QNG1 (Queuosine 5'-phosphate N-glycosylase/hydrolase), Sus scrofa

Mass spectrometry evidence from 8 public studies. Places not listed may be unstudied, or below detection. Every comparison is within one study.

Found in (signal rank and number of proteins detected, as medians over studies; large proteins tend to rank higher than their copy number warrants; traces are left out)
pituitary gland — no. 970 of 6400 (1 study)
skeletal muscle — no. 840 of 3000 (1 study)
fermented sausage (Sus scrofa with Lactococcus lactis) — no. 1100 of 1900 (1 study)
pancreas — no. 2000 of 6000 (1 study)
cerebral cortex — no. 1900 of 4600 (1 study)
lung — no. 2500 of 6100 (1 study)
caudate nucleus — no. 2700 of 5100 (1 study)
heart left ventricle — no. 2300 of 3500 (1 study)
anterior pituitary cells — no. 3900 of 6400 (1 study)